Title: Primary metabolites in blood plasma of adult wild-type C57BL/6N mice by GC-TOF mass spectrometry

Blood plasma was collected from adult male and female wild-type C57BL/6N mice that served as baseline controls for a panel of knockout strains in a large mouse phenotyping programme. Small polar metabolites such as amino acids, organic acids, sugars and free fatty acids were chemically derivatized and measured by gas chromatography coupled to time-of-flight mass spectrometry.

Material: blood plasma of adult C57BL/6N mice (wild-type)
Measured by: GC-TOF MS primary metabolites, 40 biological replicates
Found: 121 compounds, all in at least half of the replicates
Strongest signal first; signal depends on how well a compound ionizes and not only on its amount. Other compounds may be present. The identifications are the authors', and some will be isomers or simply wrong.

Lactic acid; Alanine; Urea; Valine; Pyroglutamic acid; Stearic acid; Leucine; Glycerol.
Isoleucine; Tyrosine; Glycine; Citric acid; Proline; Lysine; Ornithine; Tryptophan.
3-Hydroxybutyric acid; Glucose; Palmitic acid; Threonine; myo-Inositol; Taurine; Mannose; Serine.
Phenylalanine; Methionine; 2-Hydroxybutyric acid; Ethanolamine; Pelargonic acid; Citrulline; 2-Aminobutyric acid; Glutamine.
beta-Alanine; Phenol; Glycolic acid; trans-4-Hydroxyproline; Threonic acid; Methionine sulfoxide; 2-Ketoisocaproic acid; Malic acid.
Benzoic acid; Phosphate; Glyceric acid; Ribose; 4-Hydroxybutyric acid; Sulfuric acid; Succinic acid; Hydrocinnamic acid.
Xylose; Lauric acid; Heptadecanoic acid; Pyruvic acid; Fumaric acid; Hexuronic acid; Lyxitol; Aspartic acid.
Indole-3-acetic acid; Indole-3-propionic acid; Aminomalonic acid; Myristic acid; Pseudouridine; Indole-3-lactic acid; 2-Oxoglutaric acid; Arachidic acid.
Sphingosine; Fructose; 3-Hydroxypropionic acid; Oleic acid; Caprylic acid; Erythritol; 3-(3-Hydroxyphenyl)propionic acid; Glucose 1-phosphate.
Isocitric acid; Glutamic acid; Xylulose; Lactamide; Isothreonic acid; Lyxose; Hexitol; Glycerol 3-galactoside.
Allantoic acid; Xylitol; Pinitol; Uracil; 2-Deoxytetronic acid; Uric acid; Pimelic acid; Uridine.
Linoleic acid; Dodecanol; Indoxyl sulfate; 2-Hydroxyglutaric acid; Hippuric acid; Glycerol 3-phosphate; Asparagine; Capric acid.
Octadecanol; Fucose; 3-Aminoisobutyric acid; 2-Aminoadipic acid; Phenylethylamine; Ribitol; 3,6-Anhydrogalactose; Glucaric acid.
Cystine; Thymidine; Cysteine; Pantothenic acid; Creatinine: detected in 39 of 40; Maltose; Thymine; Ribonic acid.
Catechol; 5-Methoxytryptamine; Raffinose; Palmitoleic acid; Sucrose; Hexose; Adenosine; Inosine.
Oxalic acid.

Lactic acid, alanine, urea and the branched-chain amino acids valine, leucine and isoleucine lead the list, as expected for circulating fuel and nitrogen-carrying metabolites. Pyroglutamic acid can form partly from glutamine and glutamate during sample derivatization, and stearic and palmitic acid signals can include some contribution from laboratory plastics.